Protein composition of rabbit left ventricular myocardium (rows 1–477 of 4300)

Left ventricular muscle was taken from adult male New Zealand White rabbits, some of which had received the anthracycline daunorubicin intravenously once a week for ten weeks to induce chronic cardiomyopathy, alongside untreated controls. Hearts were briefly flushed with cold saline to remove blood before the tissue was frozen, pulverized and analysed. The profile pools treated and control animals, so it describes ventricular myocardium in general rather than either condition.

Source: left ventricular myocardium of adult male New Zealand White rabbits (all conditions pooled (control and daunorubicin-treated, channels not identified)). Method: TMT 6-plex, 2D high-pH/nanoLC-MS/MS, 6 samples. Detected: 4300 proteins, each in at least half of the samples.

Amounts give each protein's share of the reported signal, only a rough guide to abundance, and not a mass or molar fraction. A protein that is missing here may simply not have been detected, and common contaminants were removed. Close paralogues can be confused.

Myosin-7 (MYH7) — 4.9%
Actin alpha cardiac muscle 1 (ACTC1) — 1.2%
Myosin regulatory light chain 2, ventricular/cardiac muscle isoform (MYL2) — 0.87%
Creatine kinase M-type (CKM) — 0.86%
Actinin alpha 2 (ACTN2) — 0.73%
Spectrin alpha, non-erythrocytic 1 (SPTAN1) — 0.66%
Filamin C (FLNC) — 0.64%
ATP synthase subunit alpha (ATP5F1A) — 0.64%
ATP synthase subunit beta (ATP5F1B) — 0.57%
Myosin binding protein C, cardiac (MYBPC3) — 0.57%
Titin (A0A5F9CAU8) — 0.57%
Myosin light chain 3 (MYL3) — 0.55%
Tropomyosin alpha-1 chain (TPM1) — 0.51%
Isocitrate dehydrogenase (IDH2) — 0.48%
Myomesin 1 (MYOM1) — 0.47%
Desmoplakin (DSP) — 0.45%
Malate dehydrogenase (MDH2) — 0.45%
Desmin (DES) — 0.43%
Metavinculin (VCL) — 0.43%
Myomesin 2 (MYOM2) — 0.42%
Aconitate hydratase, mitochondrial (ACO2) — 0.42%
Spectrin beta chain (SPTBN1) — 0.4%
Hemoglobin subunit beta-1/2 (HBB1) — 0.38%
Sarcoplasmic/endoplasmic reticulum calcium ATPase 2 (ATP2A2) — 0.37%
Glyceraldehyde-3-phosphate dehydrogenase (A0A5F9DFJ9) — 0.37%
ADP/ATP translocase 1 (SLC25A4) — 0.37%
L-lactate dehydrogenase (LDHB) — 0.35%
Fructose-bisphosphate aldolase A (ALDOA) — 0.35%
Serotransferrin (TF) — 0.35%
Nebulette (NEBL) — 0.34%
AHNAK nucleoprotein (G1U7K4) — 0.34%
Proton-translocating NAD(P)(+) transhydrogenase (NNT) — 0.32%
Myosin heavy chain 9 (MYH9) — 0.32%
Heat shock protein family A (Hsp70) member 8 (G1T9M9) — 0.32%
Enoyl-CoA hydratase (HADHA) — 0.3%
Pyruvate kinase PKM (PKM) — 0.28%
Hemoglobin subunit alpha-1/2 (P01948) — 0.28%
Creatine kinase (CKMT2) — 0.27%
Glycogen phosphorylase, muscle form (PYGM) — 0.27%
Aspartate aminotransferase, mitochondrial (GOT2) — 0.27%
Vimentin (VIM) — 0.27%
NADH-ubiquinone oxidoreductase 75 kDa subunit, mitochondrial (NDUFS1) — 0.26%
Myoglobin (MB) — 0.25%
75 kDa glucose-regulated protein (HSPA9) — 0.25%
Troponin T, cardiac muscle (TNNT2) — 0.25%
Xin actin binding repeat containing 1 (XIRP1) — 0.25%
Triosephosphate isomerase (TPI1) — 0.24%
Filamin A (G1SE95) — 0.24%
60 kDa chaperonin (HSPD1) — 0.23%
Non-selective voltage-gated ion channel VDAC1 (VDAC1) — 0.23%
Laminin subunit alpha 2 (LAMA2) — 0.23%
Malate dehydrogenase (MDH1) — 0.23%
Succinate--CoA ligase (SUCLG2) — 0.23%
Succinate dehydrogenase [ubiquinone] flavoprotein subunit, mitochondrial (G1U7G6) — 0.22%
Troponin I, cardiac muscle (TNNI3) — 0.22%
Myomesin 3 (MYOM3) — 0.22%
Phosphoglycerate kinase (G1T7Z6) — 0.22%
Beta-enolase (ENO3) — 0.22%
Acyl-CoA dehydrogenase very long chain (ACADVL) — 0.21%
Heparan sulfate proteoglycan 2 (HSPG2) — 0.21%
Troponin C, slow skeletal and cardiac muscles (TNNC1) — 0.21%
Talin 1 (TLN1) — 0.2%
Oxoglutarate dehydrogenase (OGDH) — 0.2%
Sorbin and SH3 domain containing 1 (SORBS1) — 0.2%
Collagen alpha-1(I) chain (COL1A1) — 0.2%
Talin 2 (TLN2) — 0.2%
Microtubule-associated protein (A0A5F9CXY5) — 0.2%
Acetyl-CoA acyltransferase 2 (ACAA2) — 0.2%
Alpha-crystallin B chain (CRYAB) — 0.19%
Fumarate hydratase, mitochondrial (G1TUE0) — 0.19%
Tubulin beta chain (TUBB) — 0.19%
Aldehyde dehydrogenase 1A1 (ALDH1A1) — 0.19%
Phosphoglycerate mutase (PGAM2) — 0.19%
Acetyl-CoA acetyltransferase 1 (ACAT1) — 0.19%
Collagen alpha-2(I) chain (COL1A2) — 0.19%
Pyruvate dehydrogenase E1 component subunit beta (PDHB) — 0.19%
Sodium/potassium-transporting ATPase subunit alpha-1 (ATP1A1) — 0.19%
Citrate synthase (CS) — 0.19%
Heat shock protein HSP 90-beta (HSP90AB1) — 0.18%
Ryanodine receptor 2 (RYR2) — 0.18%
Sorbin and SH3 domain containing 2 (SORBS2) — 0.18%
Reticulon (RTN4) — 0.18%
Cytochrome c oxidase subunit 4 isoform 1, mitochondrial (COX4I1) — 0.18%
LIM domain binding 3 (LDB3) — 0.18%
MICOS complex subunit MIC60 (IMMT) — 0.17%
Ubiquinol-cytochrome c reductase core protein 1 (UQCRC1) — 0.17%
Glycogen debranching enzyme (AGL) — 0.17%
ATP-dependent 6-phosphofructokinase (PFKM) — 0.17%
Leucine rich pentatricopeptide repeat containing (LRPPRC) — 0.17%
Nebulin related anchoring protein (NRAP) — 0.17%
Spectrin beta chain (SPTB) — 0.17%
Cysteine and glycine rich protein 3 (CSRP3) — 0.17%
Non-selective voltage-gated ion channel VDAC2 (VDAC2) — 0.16%
Histone H2B (H2BC18) — 0.16%
Annexin (ANXA6) — 0.16%
Succinyl-CoA:3-ketoacid-coenzyme A transferase (OXCT1) — 0.16%
Endoplasmin (HSP90B1) — 0.16%
Collagen type III alpha 1 chain (COL3A1) — 0.16%
Propionate--CoA ligase (ACSS1) — 0.16%
Iron-sulfur subunit of complex II (SDHB) — 0.15%
Sarcalumenin (SRL) — 0.15%
78 kDa glucose-regulated protein (HSPA5) — 0.15%
PDZ and LIM domain 5 (PDLIM5) — 0.15%
Lamin A/C (LMNA) — 0.15%
Acyl-CoA synthetase family member 2 (ACSF2) — 0.15%
2-phospho-D-glycerate hydro-lyase (G1SYJ4) — 0.15%
Electron transfer flavoprotein subunit alpha (ETFA) — 0.15%
FERM domain-containing protein (G1SCP8) — 0.15%
Elongation factor Tu (TUFM) — 0.15%
Apoptosis inducing factor mitochondria associated 1 (AIFM1) — 0.15%
Tubulin alpha chain (A0A5F9CBL0) — 0.14%
Cytochrome c oxidase polypeptide Vb (COX5B) — 0.14%
Alpha-1,4 glucan phosphorylase (PYGB) — 0.14%
Fibrinogen alpha chain (FGA) — 0.14%
Pyruvate dehydrogenase E1 component subunit alpha (PDHA1) — 0.14%
Calnexin (CANX) — 0.14%
Trifunctional enzyme subunit beta, mitochondrial (G1SCE7) — 0.14%
Dihydrolipoyllysine-residue succinyltransferase component of 2-oxoglutarate dehydrogenase complex, mitochondrial (DLST) — 0.14%
Protein disulfide-isomerase (P4HB) — 0.14%
Fibronectin (FN1) — 0.14%
Hexokinase (HK1) — 0.14%
GTP:AMP phosphotransferase AK3, mitochondrial (AK3) — 0.14%
ATP synthase subunit gamma (ATP5F1C) — 0.14%
Peroxiredoxin-1 (G1SQ02) — 0.14%
15S Mg(2+)-ATPase p97 subunit (VCP) — 0.14%
Cytochrome b-c1 complex subunit 2, mitochondrial (G1SKN0) — 0.14%
NADH:ubiquinone oxidoreductase subunit A9 (NDUFA9) — 0.13%
ATP synthase subunit d, mitochondrial (ATP5PD) — 0.13%
Actinin alpha 1 (ACTN1) — 0.13%
UTP--glucose-1-phosphate uridylyltransferase (A0A5F9C4D8) — 0.13%
Laminin subunit beta 1 (LAMB1) — 0.13%
Cytochrome c (CYCS) — 0.13%
Aldehyde dehydrogenase 6 family member A1 (ALDH6A1) — 0.13%
Complex I-49kD (NDUFS2) — 0.13%
KAT8 regulatory NSL complex subunit 1 like (KANSL1L) — 0.13%
Elongation factor 1-alpha 2 (EEF1A2) — 0.13%
Ribosome binding protein 1 (RRBP1) — 0.13%
Peroxiredoxin 6 (PRDX6) — 0.12%
Dihydrolipoyl dehydrogenase (G1T7V5) — 0.12%
Ubiquitin (UBB) — 0.12%
Transglutaminase 2 (TGM2) — 0.12%
Myozenin 2 (MYOZ2) — 0.12%
Protein disulfide-isomerase (PDIA3) — 0.12%
Aspartate aminotransferase (GOT1) — 0.12%
Fibrinogen gamma chain (FGG) — 0.12%
Alpha-2-macroglobulin (A2M) — 0.12%
ATP synthase F(0) complex subunit B1, mitochondrial (G1STU7) — 0.12%
Plakophilin 2 (PKP2) — 0.12%
Cytochrome c oxidase polypeptide Va (COX5A) — 0.12%
Catenin alpha-1 (CTNNA1) — 0.12%
NADH dehydrogenase [ubiquinone] flavoprotein 2, mitochondrial (NDUFV2) — 0.12%
Histidine-rich glycoprotein (HRG) — 0.12%
GST class-pi (G1U9R0) — 0.12%
Hydroxyacyl-CoA dehydrogenase (HADH) — 0.12%
Acetyltransferase component of pyruvate dehydrogenase complex (DLAT) — 0.11%
Ig-like domain-containing protein (G1TTX7) — 0.11%
Myosin-11 (MYH11) — 0.11%
Enoyl-CoA hydratase, short chain 1 (ECHS1) — 0.11%
Coiled-coil-helix-coiled-coil-helix domain containing 3 (G1T6L7) — 0.11%
Hydroxysteroid dehydrogenase like 2 (HSDL2) — 0.11%
Calpain inhibitor (CAST) — 0.11%
Heat shock protein family A (Hsp70) member 4 (HSPA4) — 0.11%
Multifunctional fusion protein (ALDH4A1) — 0.11%
Calreticulin (CALR) — 0.11%
Haptoglobin (HP) — 0.11%
Electron transfer flavoprotein-ubiquinone oxidoreductase (ETFDH) — 0.11%
ATP synthase peripheral stalk subunit OSCP (A0A5F9C153) — 0.11%
Four and a half LIM domains 1 (FHL1) — 0.11%
Xin actin binding repeat containing 2 (XIRP2) — 0.11%
Heat shock 27 kDa protein (HSPB1) — 0.11%
Complement C3 alpha chain (C3) — 0.11%
Myosin heavy chain 10 (MYH10) — 0.11%
Solute carrier family 25 member 12 (SLC25A12) — 0.11%
Vitamin D-binding protein (GC) — 0.11%
Clathrin heavy chain (CLTC) — 0.11%
C4a anaphylatoxin (G1SS91) — 0.11%
Succinate--CoA ligase (SUCLA2) — 0.11%
Cytochrome c oxidase subunit 2 (MT-CO2) — 0.11%
Apolipoprotein A-I (APOA1) — 0.11%
Aldedh domain-containing protein (A0A5F9DBD2) — 0.11%
Annexin (ICE2) — 0.11%
3-hydroxyisobutyryl-CoA hydrolase, mitochondrial (HIBCH) — 0.1%
Adenylate kinase isoenzyme 1 (AK1) — 0.1%
Lumican (LUM) — 0.1%
Aminopeptidase (NPEPPS) — 0.1%
Calsequestrin-2 (CASQ2) — 0.1%
SERPIN domain-containing protein (SERPINA1) — 0.1%
Fibrinogen beta chain (FGB) — 0.1%
Laminin subunit gamma 1 (LAMC1) — 0.1%
Protein disulfide-isomerase (PDIA4) — 0.1%
Phosphoglucomutase-1 (PGM1) — 0.1%
Heat shock protein 90 alpha family class A member 1 (A0A5F9DPT2) — 0.1%
Solute carrier family 25 member 3 (SLC25A3) — 0.1%
Glucose-6-phosphate isomerase (GPI) — 0.1%
2,4-dienoyl-CoA reductase [(3E)-enoyl-CoA-producing], mitochondrial (A0A5F9CUG0) — 0.1%
Nestin (NES) — 0.1%
AHNAK nucleoprotein (A0A5F9CJ13) — 0.1%
NADH dehydrogenase [ubiquinone] 1 alpha subcomplex subunit 10, mitochondrial (NDUFA10) — 0.099%
Microtubule actin crosslinking factor 1 (MACF1) — 0.099%
Selenium binding protein 1 (SELENBP1) — 0.098%
Immunoglobulin heavy constant mu (IGHM) — 0.098%
Fatty acid binding protein 3 (FABP3) — 0.097%
Cytoskeleton associated protein 4 (CKAP4) — 0.097%
LIM domain 7 (LMO7) — 0.097%
Nipsnap homolog 2 (NIPSNAP2) — 0.097%
Antithrombin-III (SERPINC1) — 0.097%
Dysferlin (DYSF) — 0.095%
Tripartite motif-containing protein 72 (TRIM72) — 0.095%
Succinate--CoA ligase (SUCLG1) — 0.094%
IQ motif containing GTPase activating protein 1 (IQGAP1) — 0.093%
Tyrosine 3-monooxygenase/tryptophan 5-monooxygenase activation protein epsilon (YWHAE) — 0.093%
Actin binding LIM protein 1 (ABLIM1) — 0.092%
Transgelin (G1T2C4) — 0.092%
Nidogen 1 (G1TAQ7) — 0.092%
Heterogeneous nuclear ribonucleoprotein L (HNRNPL) — 0.09%
von Willebrand factor A domain containing 8 (VWA8) — 0.09%
Actin-depolymerizing factor (GSN) — 0.09%
Filamin-B (FLNB) — 0.09%
Laminin subunit beta 2 (LAMB2) — 0.089%
Prolyl-tRNA synthetase (EPRS1) — 0.089%
Acyl-CoA dehydrogenase short chain (ACADS) — 0.088%
Ceruloplasmin (CP) — 0.088%
Isocitrate dehydrogenase (IDH3A) — 0.088%
Utrophin (UTRN) — 0.087%
Cysteinylglycine-S-conjugate dipeptidase (LAP3) — 0.086%
PDZ and LIM domain 1 (PDLIM1) — 0.086%
Actin beta (A0A5F9DKI8) — 0.086%
Malic enzyme (ME2) — 0.085%
Medium-chain specific acyl-CoA dehydrogenase, mitochondrial (ACADM) — 0.085%
BCL2 associated athanogene 3 (BAG3) — 0.085%
Protein kinase cAMP-dependent type II regulatory subunit alpha (PRKAR2A) — 0.085%
Cytochrome c oxidase subunit NDUFA4 (U3KNE2) — 0.085%
Annexin A1 (ANXA1) — 0.084%
Hemopexin (TRIM3) — 0.084%
Kinesin-like protein (KIF5B) — 0.084%
Four and a half LIM domains 2 (FHL2) — 0.083%
Microtubule associated protein 1B (MAP1B) — 0.083%
Cytochrome b-c1 complex subunit 7 (A0A5F9DPU5) — 0.083%
Dynamin-like 120 kDa protein, form S1 (OPA1) — 0.083%
Cardiomyopathy associated 5 (CMYA5) — 0.082%
Myosin, heavy chain 3, skeletal muscle, embryonic (G1U9R3) — 0.082%
Histone H1.4 (H1-4) — 0.082%
Disintegrin and metalloproteinase domain-containing protein 2 (ADAM2) — 0.082%
Tensin 1 (TNS1) — 0.082%
3-hydroxybutyrate dehydrogenase 1 (BDH1) — 0.081%
Annexin (ANXA5) — 0.081%
Ankyrin 3 (ANK3) — 0.08%
Maillard deglycase (PARK7) — 0.08%
Stress induced phosphoprotein 1 (STIP1) — 0.08%
Rab GDP dissociation inhibitor (G1SNS5) — 0.079%
Prohibitin (PHB2) — 0.079%
Glutamate dehydrogenase (NAD(P)(+)) (A0A5F9D173) — 0.079%
Caveolae associated protein 2 (CAVIN2) — 0.079%
Heat shock protein family B (small) member 7 (HSPB7) — 0.078%
Uncharacterized protein (G1TRC0) — 0.078%
Uncharacterized protein (MAP1A) — 0.078%
Collagen type XIV alpha 1 chain (COL14A1) — 0.078%
Methylmalonyl-CoA isomerase (MMUT) — 0.078%
CCT-theta (CCT8) — 0.078%
Myosin heavy chain, skeletal muscle (MYH4) — 0.077%
Dihydrolipoamide acetyltransferase component of pyruvate dehydrogenase complex (PDHX) — 0.077%
Nucleoside diphosphate kinase (U3KNZ4) — 0.077%
Sarcolemmal membrane-associated protein (A0A5F9C468) — 0.076%
ATP synthase-coupling factor 6, mitochondrial (G1U8J5) — 0.075%
Synemin (G1SJI4) — 0.075%
Synaptopodin 2 (SYNPO2) — 0.075%
Ubiquitin-like modifier-activating enzyme 1 (UBA1) — 0.075%
Thioredoxin domain-containing protein (A0A5F9DAA7) — 0.075%
Thymosin beta-4 (TMSB4) — 0.075%
Junction plakoglobin (JUP) — 0.075%
Protein phosphatase 1 regulatory subunit (PPP1R12B) — 0.074%
Citrate hydro-lyase (ACO1) — 0.074%
VWFA domain-containing protein (A0A5F9C4J3) — 0.074%
Kinectin 1 (KTN1) — 0.074%
Catenin beta 1 (CTNNB1) — 0.074%
Heterogeneous nuclear ribonucleoprotein U (HNRNPU) — 0.074%
Post-proline cleaving enzyme (PREP) — 0.073%
Supervillin (SVIL) — 0.073%
Elongation factor 1-alpha 1 (EEF1A1) — 0.073%
Isoleucyl-tRNA synthetase (IARS2) — 0.072%
Lamin B1 (LMNB1) — 0.072%
Aldehyde dehydrogenase 7 family member A1 (ALDH7A1) — 0.072%
Complex I-30kD (NDUFS3) — 0.072%
Laminin subunit alpha 4 (LAMA4) — 0.072%
Catalase (CAT) — 0.071%
Cofilin 2 (CFL2) — 0.071%
EH domain containing 4 (EHD4) — 0.071%
Chromosome 1 open reading frame 43 (C1orf43) — 0.071%
Erythrocyte membrane protein band 4.1 like 2 (EPB41L2) — 0.071%
Major vault protein (MVP) — 0.07%
Succinate-semialdehyde dehydrogenase (ALDH5A1) — 0.07%
Glutathione transferase (GSTM2) — 0.07%
Adenylate kinase 2, mitochondrial (AK2) — 0.07%
Early endosome antigen 1 (EEA1) — 0.07%
Acyl carrier protein (NDUFAB1) — 0.069%
Sodium/potassium-transporting ATPase subunit beta-1 (ATP1B1) — 0.069%
3-hydroxyisobutyrate dehydrogenase (HIBADH) — 0.069%
SET and MYND domain containing 1 (SMYD1) — 0.069%
Tropomodulin 1 (TMOD1) — 0.069%
Neural cell adhesion molecule 1 (NCAM1) — 0.069%
Chaperonin containing TCP1 subunit 5 (CCT5) — 0.068%
Cytochrome c oxidase subunit (UPK1A) — 0.068%
T-complex protein 1 subunit gamma (CCT3) — 0.068%
Integrin subunit alpha 7 (ITGA7) — 0.068%
CAP-Gly domain containing linker protein 1 (CLIP1) — 0.067%
Ig-like domain-containing protein (G1U9S3) — 0.067%
Cadherin-2 (CDH2) — 0.067%
Histone H4 (G1TD51) — 0.067%
Propionyl-CoA carboxylase subunit alpha (PCCA) — 0.067%
Phosphoglucomutase 5 (PGM5) — 0.066%
Dihydropyrimidinase-related protein 2 (DPYSL2) — 0.066%
Prohibitin (G1SSJ7) — 0.066%
Dehydrogenase/reductase 11 (DHRS11) — 0.066%
Dihydrolipoamide acetyltransferase component of pyruvate dehydrogenase complex (G1T701) — 0.065%
Nexilin F-actin binding protein (NEXN) — 0.065%
Eukaryotic translation initiation factor 4 gamma 1 (EIF4G1) — 0.065%
Plastin 3 (PLS3) — 0.065%
Muscular LMNA interacting protein (MLIP) — 0.065%
Catenin alpha 3 (CTNNA3) — 0.065%
Sulfide quinone oxidoreductase (SQOR) — 0.064%
26S proteasome non-ATPase regulatory subunit 2 (PSMD2) — 0.064%
Cadherin-13 (CDH13) — 0.064%
Eukaryotic translation initiation factor 3 subunit A (EIF3A) — 0.064%
Alpha-2-HS-glycoprotein (AHSG) — 0.063%
Peptidyl-prolyl cis-trans isomerase A (PPIA) — 0.063%
Myosin XVIIIA (MYO18A) — 0.063%
5-nucleotidase (NT5C3A) — 0.063%
Myosin IC (MYO1C) — 0.063%
Collagen type V alpha 2 chain (COL5A2) — 0.063%
Ig-like domain-containing protein (G1TCQ3) — 0.063%
AP complex subunit beta (AP2B1) — 0.062%
Apolipoprotein A-IV (Predicted) (APOA4) — 0.062%
Protein phosphatase 2 scaffold subunit Aalpha (PPP2R1A) — 0.062%
Isocitrate dehydrogenase (IDH1) — 0.062%
AFG3 like matrix AAA peptidase subunit 2 (AFG3L2) — 0.062%
Interferon-induced GTP-binding protein Mx1 (A0A5F9C4L7) — 0.061%
Actin, alpha skeletal muscle (ACTA1) — 0.061%
Dihydropyrimidinase like 3 (DPYSL3) — 0.061%
CCT-beta (CCT2) — 0.06%
Nucleolin (NCL) — 0.06%
Integrin beta (ITGB1) — 0.06%
RAB1A, member RAS oncogene family (RAB1A) — 0.06%
Decorin (DCN) — 0.06%
Proline and arginine rich end leucine rich repeat protein (PRELP) — 0.06%
Phosphatidylethanolamine-binding protein 1 (PEBP1) — 0.06%
Kininogen 1 (KNG1) — 0.059%
Lysine ketoglutarate reductase (AASS) — 0.059%
Isocitrate dehydrogenase (IDH3B) — 0.058%
Mimecan (OGN) — 0.058%
Aldo_ket_red domain-containing protein (A0A5F9C312) — 0.058%
BRO1 domain-containing protein (G1TEG8) — 0.058%
Alpha-2-macroglobulin (G1U6R8) — 0.057%
Carnitine palmitoyltransferase 2 (CPT2) — 0.057%
Calcium/calmodulin-dependent protein kinase type II subunit delta (CAMK2D) — 0.057%
Citrate lyase beta like (CLYBL) — 0.057%
Complex I-B22 (NDUFB9) — 0.057%
Crystallin zeta (CRYZ) — 0.057%
T-complex protein 1 subunit delta (CCT4) — 0.057%
Obg-like ATPase 1 (OLA1) — 0.057%
Complex I-SGDH (NDUFB5) — 0.057%
Dynamin-1-like protein (DNM1L) — 0.056%
Small muscular protein (SMPX) — 0.056%
LIM and calponin homology domains 1 (LIMCH1) — 0.056%
Transthyretin (TTR) — 0.056%
Glutathione-dependent dehydroascorbate reductase (GSTO1) — 0.056%
Spectrin beta, non-erythrocytic 1 (A0A5F9C4N0) — 0.055%
Dystrophin (G1T8Y6) — 0.055%
NADH dehydrogenase [ubiquinone] 1 beta subcomplex subunit 8, mitochondrial (G1SEH7) — 0.055%
Periostin (POSTN) — 0.055%
Calmodulin (CALM) — 0.055%
Protein NDRG2 (NDRG2) — 0.055%
RNA helicase (G1SN05) — 0.055%
Nipsnap homolog 3A (NIPSNAP3A) — 0.054%
NADH dehydrogenase [ubiquinone] 1 alpha subcomplex subunit 12 (NDUFA12) — 0.054%
Coatomer subunit alpha (COPA) — 0.054%
Inorganic diphosphatase (PPA2) — 0.054%
Propionyl-CoA carboxylase subunit beta (PCCB) — 0.054%
Complex III subunit 8 (UQCRQ) — 0.054%
Ubiquitin carboxyl-terminal hydrolase (USP5) — 0.054%
Mitochondrial import inner membrane translocase subunit TIM44 (TIMM44) — 0.053%
Uncharacterized protein (CALD1) — 0.053%
RNA helicase (DDX17) — 0.053%
Neurolysin, mitochondrial (NLN) — 0.053%
Synaptopodin (SYNPO) — 0.053%
WD repeat domain 1 (WDR1) — 0.053%
Cytoskeleton associated protein 5 (CKAP5) — 0.053%
Fetuin B (FETUB) — 0.053%
NADH dehydrogenase [ubiquinone] iron-sulfur protein 4, mitochondrial (NDUFS4) — 0.053%
DSBA domain-containing protein (A0A5F9D9G1) — 0.053%
Adipocyte-type fatty acid-binding protein (G1T9I9) — 0.052%
S-formylglutathione hydrolase (G1SYA5) — 0.052%
Carboxymethylenebutenolidase homolog (CMBL) — 0.052%
Palmdelphin (PALMD) — 0.052%
Glutathione S-transferase (GSTM3) — 0.051%
ADP-ribosylhydrolase like 1 (ADPRHL1) — 0.051%
NADH-cytochrome b5 reductase (CYB5R3) — 0.051%
Fermitin family member 2 (FERMT2) — 0.051%
NADH dehydrogenase [ubiquinone] 1 alpha subcomplex subunit 8 (NDUFA8) — 0.051%
Dynactin subunit 1 (DCTN1) — 0.051%
Cysteine-S-conjugate beta-lyase 2 (KYAT3) — 0.051%
Hydroxysteroid 17-beta dehydrogenase 10 (HSD17B10) — 0.05%
Alpha-1-syntrophin (SNTA1) — 0.05%
Plasminogen (PLG) — 0.05%
SERPIN domain-containing protein (A0A5F9C4W7) — 0.05%
Complex I-B14.5a (NDUFA7) — 0.05%
Tyrosine 3-monooxygenase/tryptophan 5-monooxygenase activation protein gamma (YWHAG) — 0.05%
Erythrocyte membrane protein band 4.1 like 3 (EPB41L3) — 0.05%
Solute carrier family 25 member 11 (SLC25A11) — 0.05%
MSP domain-containing protein (A0A5F9CLZ4) — 0.05%
Electron transfer flavoprotein subunit beta (ETFB) — 0.05%
F-actin-capping protein subunit beta (CAPZB) — 0.05%
Asporin (ASPN) — 0.05%
Dolichyl-diphosphooligosaccharide--protein glycosyltransferase subunit 1 (RPN1) — 0.05%
Acyl-CoA-binding protein (DBI) — 0.05%
Heterogeneous nuclear ribonucleoprotein K (HNRNPK) — 0.049%
Polyadenylate-binding protein (PABPC4) — 0.049%
Dynein cytoplasmic 1 heavy chain 1 (A0A5F9DQX8) — 0.049%
Transforming growth factor-beta-induced protein ig-h3 (TGFBI) — 0.049%
EH domain containing 1 (EHD1) — 0.049%
Chloride channel CLIC-like protein 1 (CLCC1) — 0.049%
Enoyl-CoA delta isomerase 1 (ECI1) — 0.049%
Serpin family A member 3 (SERPINA3) — 0.049%
Small ribosomal subunit protein uS3 (RPS3) — 0.048%
SERPIN domain-containing protein (G1SQK1) — 0.048%
Tyrosine 3-monooxygenase/tryptophan 5-monooxygenase activation protein eta (YWHAH) — 0.048%
10 kDa heat shock protein, mitochondrial (HSPE1) — 0.048%
Protein phosphatase 1 regulatory subunit (PPP1R12A) — 0.048%
Complement C5 (C5) — 0.048%
Rab GDP dissociation inhibitor (GDI1) — 0.048%
Fibrillin 1 (FBN1) — 0.048%
Dystroglycan 1 (DAG1) — 0.048%
Tight junction protein 1 (TJP1) — 0.048%
TPR_REGION domain-containing protein (G1SXL3) — 0.048%
CDGSH iron sulfur domain 1 (CISD1) — 0.047%
Complex I-ESSS (NDUFB11) — 0.047%
Heat shock protein family B (small) member 6 (HSPB6) — 0.047%
Heterogeneous nuclear ribonucleoproteins A2/B1 (A0A5F9DP56) — 0.047%
Non-selective voltage-gated ion channel VDAC3 (VDAC3) — 0.047%
ATP synthase subunit (ATP5MG) — 0.047%
AKAP2_C domain-containing protein (A0A5F9CWV8) — 0.047%
High density lipoprotein binding protein (HDLBP) — 0.047%
Galectin (LGALS1) — 0.047%
Tyrosine 3-monooxygenase/tryptophan 5-monooxygenase activation protein zeta (YWHAZ) — 0.046%
Calumenin (CALU) — 0.046%
NmrA domain-containing protein (NMRAL1) — 0.046%
Protein phosphatase 1 regulatory subunit 3A (PPP1R3A) — 0.046%
26S proteasome non-ATPase regulatory subunit 1 (PSMD1) — 0.046%
Adenosylhomocysteinase (AHCY) — 0.046%
Complement component C9 (C9) — 0.046%
Dimethylargininase (DDAH1) — 0.046%
Complex I subunit B13 (A0A5F9C8N4) — 0.045%
SEC31 homolog A, COPII coat complex component (SEC31A) — 0.045%
Cullin associated and neddylation dissociated 2 (putative) (CAND2) — 0.045%
Interleukin enhancer binding factor 2 (ILF2) — 0.045%
Translocase of outer mitochondrial membrane 70 (TOMM70) — 0.045%
Elongation factor 1-gamma (EEF1G) — 0.045%
Heat shock protein beta-8 (HSPB8) — 0.045%
Tryptophan--tRNA ligase, cytoplasmic (WARS1) — 0.045%
Eukaryotic translation initiation factor 4B (EIF4B) — 0.045%
Vitronectin (VTN) — 0.045%
ATP synthase subunit e, mitochondrial (LOC108178113) — 0.045%
Transgelin (TAGLN2) — 0.044%
Nidogen 2 (NID2) — 0.044%
Na(+)/Ca(2+)-exchange protein 1 (SLC8A1) — 0.044%
Aldo-keto reductase family 1 member B1 (AKR1B1) — 0.044%
Dehydrogenase/reductase SDR family member 4 (DHRS4) — 0.044%
Alcohol dehydrogenase class-3 (ADH5) — 0.044%
Cortactin (CTTN) — 0.044%
Helix-destabilizing protein (A0A5F9CZT7) — 0.044%
Synaptopodin 2 like (SYNPO2L) — 0.044%
Butyryl-CoA dehydrogenase (IVD) — 0.044%
Interleukin enhancer binding factor 3 (ILF3) — 0.043%
Nucleoprotein TPR (TPR) — 0.043%
T-complex protein 1 subunit eta (CCT7) — 0.043%
Family with sequence similarity 162 member A (FAM162A) — 0.043%
Vesicle-fusing ATPase (NSF) — 0.043%
RNA helicase (DDX3X) — 0.043%

Beta-myosin heavy chain (MYH7), the main ventricular myosin in rabbits, leads the list, followed by cardiac actin, ventricular myosin light chains, creatine kinase M and alpha-actinin 2, alongside abundant mitochondrial enzymes such as ATP synthase subunits, isocitrate dehydrogenase and malate dehydrogenase. Albumin, serotransferrin and hemoglobin rank high despite the saline flush, reflecting blood and interstitial fluid that remain in the tissue.